## Polar metabolites and lipids in wild-type mouse CD4+ T cells activated without polarizing cytokines (HILIC positive mode)

Naive CD4+ T cells from wild-type C57BL/6 mice were activated for three days on plates coated with anti-CD3 and anti-CD28 antibodies, with no added cytokines (Th0 condition). Cell pellets were extracted in methanol and profiled by hydrophilic interaction chromatography with positive-mode mass spectrometry, which captures amino acids, amines, nucleosides, acylcarnitines and many polar lipids.

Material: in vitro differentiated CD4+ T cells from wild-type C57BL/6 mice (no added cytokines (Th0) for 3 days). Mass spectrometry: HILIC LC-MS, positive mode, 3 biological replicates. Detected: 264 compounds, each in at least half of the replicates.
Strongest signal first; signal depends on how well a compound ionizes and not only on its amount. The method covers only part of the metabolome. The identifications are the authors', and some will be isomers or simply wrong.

| rank | metabolite |
| --- | --- |
| 1 | PC 34:1 |
| 2 | Isoleucine |
| 3 | Leucine |
| 4 | PC 30:0 |
| 5 | Phenylalanine |
| 6 | PC 32:0 |
| 7 | Glycine |
| 8 | PC 34:2 |
| 9 | Valine |
| 10 | Dimethylarginine |
| 11 | PC P-34:0 or PC O-34:1 |
| 12 | Spermidine |
| 13 | Glycerophosphocholine |
| 14 | Tyrosine |
| 15 | PC 36:4 |
| 16 | PC P-32:0 or PC O-32:1 |
| 17 | Nicotinamide |
| 18 | Trimethylamine N-oxide |
| 19 | GABA |
| 20 | Tryptophan |
| 21 | PC O-32:0 |
| 22 | PC 36:3 |
| 23 | PC 30:1 |
| 24 | Proline |
| 25 | PC 28:0 |
| 26 | Cer 18:1;O2/16:0 |
| 27 | PC 33:1 |
| 28 | Taurine |
| 29 | PE 34:1 |
| 30 | SM 18:1;O2/16:0 |
| 31 | SDMA |
| 32 | Arginine |
| 33 | PE 38:4 |
| 34 | PC P-34:1 or PC O-34:2 |
| 35 | Cer 18:1;O2/24:0 |
| 36 | PC P-36:0 or PC O-36:1 |
| 37 | PE P-38:6 or PE O-38:7 |
| 38 | PC P-36:3 or PC O-36:4 |
| 39 | PE P-36:4 or PE O-36:5 |
| 40 | Cytosine |
| 41 | PC 32:2 |
| 42 | PE P-38:5 or PE O-38:6 |
| 43 | PC 34:4 |
| 44 | Choline |
| 45 | PC P-36:1 or PC O-36:2 |
| 46 | PE P-38:4 or PE O-38:5 |
| 47 | LPC 16:0 |
| 48 | PC 31:0 |
| 49 | PE 40:6 |
| 50 | Adenosine |
| 51 | PE 36:2 |
| 52 | Cer 18:1;O2/24:1 |
| 53 | PE P-40:6 or PE O-40:7 |
| 54 | PC P-38:4 or PC O-38:5 |
| 55 | PC 36:5 |
| 56 | PC P-36:2 or PC O-36:3 |
| 57 | PC 35:2 |
| 58 | SPB 16:1;O2 |
| 59 | LPC 18:0 |
| 60 | Glutathione |
| 61 | PC P-38:5 or PC O-38:6 |
| 62 | PE 36:4 |
| 63 | PC P-38:3 or PC O-38:4 |
| 64 | PE P-34:1 or PE O-34:2 |
| 65 | 5'-Methylthioadenosine |
| 66 | Pantothenic acid |
| 67 | Glutamic acid |
| 68 | PE 38:6 |
| 69 | Betaine |
| 70 | PC 31:1 |
| 71 | Phosphocholine |
| 72 | PE 32:1 |
| 73 | PE 34:2 |
| 74 | Creatine |
| 75 | CAR 2:0 |
| 76 | Carnitine |
| 77 | Cer 18:1;O2/22:0 |
| 78 | PC P-30:0 or PC O-30:1 |
| 79 | LPC O-16:0 |
| 80 | PC P-36:4 or PC O-36:5 |
| 81 | Phytosphingosine |
| 82 | S-Adenosylmethionine |
| 83 | Sphingosine |
| 84 | Glutamine |
| 85 | PC P-34:2 or PC O-34:3 |
| 86 | DG 36:2 |
| 87 | CAR 4:0 |
| 88 | PE 36:3 |
| 89 | PC 33:2 |
| 90 | Stearamide |
| 91 | Hydroxyproline |
| 92 | PE P-40:4 or PE O-40:5 |
| 93 | GlcCer 18:1;O2/22:0 |
| 94 | PE P-36:1 or PE O-36:2 |
| 95 | PC P-34:3 or PC O-34:4 |
| 96 | PC P-32:1 or PC O-32:2 |
| 97 | LPE 18:0 |
| 98 | PC P-38:2 or PC O-38:3 |
| 99 | Tetradecylamine |
| 100 | LPC 18:1 |
| 101 | DG 38:5 |
| 102 | N,N-Dimethylhexadecylamine |
| 103 | Sphinganine |
| 104 | PC P-38:6 or PC O-38:7 |
| 105 | Cer 18:1;O2/18:0 |
| 106 | Urocanic acid |
| 107 | SM 18:1;O2/18:3 |
| 108 | Alanine |
| 109 | Creatinine |
| 110 | N1-Acetylspermidine |
| 111 | LPC O-18:0 |
| 112 | Tridecylamine |
| 113 | PC 35:3 |
| 114 | SM 18:1;O2/16:1 |
| 115 | Asparagine |
| 116 | PE P-34:2 or PE O-34:3 |
| 117 | PE P-36:2 or PE O-36:3 |
| 118 | PC 30:2 |
| 119 | Cer 18:1;O2/24:2 |
| 120 | PE 30:0 |
| 121 | Putrescine |
| 122 | DG 36:3 |
| 123 | 1-DeoxyCer 18:0;O2/24:1 |
| 124 | Cer 18:1;O2/20:0 |
| 125 | 3-Dehydroxycarnitine |
| 126 | LPC 14:0 |
| 127 | DG 36:4 |
| 128 | PE P-34:0 or PE O-34:1 |
| 129 | Thiamine |
| 130 | GlcCer 18:1;O2/18:0 |
| 131 | SM 18:1;O2/14:0 |
| 132 | SM 18:1;O2/18:0 |
| 133 | LPE P-18:0 or LPE O-18:1 |
| 134 | LPE 16:0 |
| 135 | Cer 18:1;O2/14:0 |
| 136 | Spermine |
| 137 | Cytidine |
| 138 | Cer 18:1;O2/23:0 |
| 139 | LPC P-18:0 or LPC O-18:1 |
| 140 | beta-Alanine |
| 141 | Cer 18:1;O2/22:1 |
| 142 | Cer 18:1;O2/16:1 |
| 143 | SM 18:1;O2/15:0 |
| 144 | GlcCer 18:1;O2/20:0 |
| 145 | PE P-39:6 or PE O-39:7 |
| 146 | LPC 16:1 |
| 147 | Aspartic acid |
| 148 | LPE 18:1 |
| 149 | 7alpha-Hydroxy-4-cholesten-3-one |
| 150 | SM 18:1;O2/22:0 |
| 151 | Lysine |
| 152 | PE P-39:4 or PE O-39:5 |
| 153 | TG 46:2 |
| 154 | LPE 20:4 |
| 155 | Histidine |
| 156 | TG 44:1 |
| 157 | Pantothenol |
| 158 | Citrulline |
| 159 | LPE 22:6 |
| 160 | SPB 20:0;O2 |
| 161 | Hypotaurine |
| 162 | N6,N6,N6-Trimethyllysine |
| 163 | Biopterin |
| 164 | CAR 3:0 |
| 165 | Cer 18:1;O2/23:1 |
| 166 | PE 37:4 |
| 167 | Linoleoyl ethanolamide |
| 168 | Inosine |
| 169 | Pro-Pro |
| 170 | Threonine |
| 171 | LPC 17:0 |
| 172 | Oleoyl ethanolamide |
| 173 | Cer 18:1;O2/15:0 |
| 174 | 1-Methyladenosine |
| 175 | CAR 5:0 |
| 176 | PC P-36:5 or PC O-36:6 |
| 177 | PE 35:2 |
| 178 | Biotin |
| 179 | N-Acetylarginine |
| 180 | Methionine |
| 181 | LPE 22:5 |
| 182 | LPC 20:4 |
| 183 | LPC 20:0 |
| 184 | Serine |
| 185 | myo-Inositol |
| 186 | LPC 18:2 |
| 187 | Argininosuccinic acid |
| 188 | S-Adenosylhomocysteine |
| 189 | Ornithine |
| 190 | Cer 18:1;O2/17:0 |
| 191 | LPC 20:1 |
| 192 | Cystine |
| 193 | Phenylacetylglycine |
| 194 | LPC 24:0 |
| 195 | Alloisoleucine |
| 196 | Anandamide |
| 197 | SM 18:1;O2/20:0 |
| 198 | LPC P-16:0 or LPC O-16:1 |
| 199 | Pterin |
| 200 | Palmitoleoyl ethanolamide |
| 201 | 3-Methylhistidine |
| 202 | SM 18:1;O2/18:1 |
| 203 | Guanosine |
| 204 | Proline betaine |
| 205 | 4-Acetamidobutanoic acid |
| 206 | Glycodeoxycholic acid or Glycochenodeoxycholic acid |
| 207 | CAR 16:0 |
| 208 | Guanidoacetic acid |
| 209 | N-Acetylmethionine |
| 210 | GlcCer 18:1;O2/23:0 |
| 211 | CAR 6:0 |
| 212 | Cer 18:1;O2/18:1 |
| 213 | Nicotinic acid |
| 214 | CAR 4:0;OH |
| 215 | Xanthosine |
| 216 | Ile-Pro |
| 217 | 13-cis-Retinoic acid |
| 218 | N-Acetylcadaverine |
| 219 | N-Acetylgalactosamine |
| 220 | SM 18:1;O2/17:0 |
| 221 | N6,N6-Dimethyllysine |
| 222 | 7-Methylguanine |
| 223 | N-Acetylalanine |
| 224 | Tyr-Lys |
| 225 | Deoxyadenosine |
| 226 | N-Acetylputrescine |
| 227 | Dimethylglycine |
| 228 | LPC 19:0 |
| 229 | 5-Methylcytidine |
| 230 | Myristoleic acid |
| 231 | Imidazolepropionic acid |
| 232 | Cer 18:1;O2/20:1 |
| 233 | CAR 14:0 |
| 234 | Pyridoxal |
| 235 | LPC 22:6 |
| 236 | Deoxycytidine |
| 237 | LPC 22:5 |
| 238 | Trigonelline |
| 239 | CAR 18:0 |
| 240 | Acetylcholine |
| 241 | Palmitoylethanolamide |
| 242 | N6-Methyllysine |
| 243 | Kynurenic acid |
| 244 | LPC 15:0 |
| 245 | Histamine |
| 246 | Ile-Ile |
| 247 | GlcCer 18:2;O2/22:0 |
| 248 | Homoarginine |
| 249 | Methylimidazoleacetic acid |
| 250 | Methionine sulfoxide |
| 251 | N-Acetylisoputreanine |
| 252 | LPE 16:1 |
| 253 | Xanthine |
| 254 | Indoleacetic acid |
| 255 | N-Acetylornithine |
| 256 | Caprylic acid |
| 257 | N-Acetylglutamic acid |
| 258 | 3-Guanidinopropanoic acid |
| 259 | SPB 22:1;O2 |
| 260 | CAR 7:1 |
| 261 | 1-Methylguanine |
| 262 | 1-Methylguanosine |
| 263 | N6-Acetyllysine |
| 264 | Methylguanidine |

Phosphatidylcholines such as PC 34:1 and the branched-chain amino acids isoleucine and leucine give the strongest signals, with phenylalanine, glycine, spermidine and dimethylarginine also prominent. Ionization efficiency differs widely between compound classes, so rank reflects detector response as well as amount.